**LPE O-17:1**

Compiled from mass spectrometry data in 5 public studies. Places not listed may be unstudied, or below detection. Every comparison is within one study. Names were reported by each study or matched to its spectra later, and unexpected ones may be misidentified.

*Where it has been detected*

whole body (Haemonchus contortus): 1 study
blood (Homo sapiens): 1 study
brown adipose tissue (Mus musculus): 1 study
small intestine (Mus musculus): 1 study
cerebral cortex (Mus musculus): 1 study
liver (Mus musculus): 1 study
skeletal muscle (Mus musculus): 1 study
lung (Mus musculus): 1 study